h1-0, H1.0 linker histone, Danio rerio

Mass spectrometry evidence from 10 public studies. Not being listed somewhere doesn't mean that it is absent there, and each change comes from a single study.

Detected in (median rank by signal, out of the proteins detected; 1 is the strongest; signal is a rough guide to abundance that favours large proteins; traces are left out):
liver: rank 50 of 5200 (1 study)
sperm: rank 55 of 4700 (1 study)
endothelial cells: rank 43 of 2000 (1 study)
telencephalon: rank 160 of 420 (2 studies, 73 to 240)
medulla oblongata: rank 210 of 580 (1 study)
heart: rank 380 of 1200 (1 study)
PAC2 cells: rank 890 of 6400 (1 study)
eye: rank 840 of 2700 (1 study)
heart atrium: rank 490 of 830 (1 study)
testis: rank 610 of 1100 (1 study)

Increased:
day 28 (late stationary phase) vs day 4 (early exponential phase) — zebrafish PAC2 embryonic cell line cultured cells — 2.3x (n=3)
day 18 (early stationary phase) vs day 7 (mid-exponential phase) — zebrafish PAC2 embryonic cell line cultured cells — 1.7x (n=3)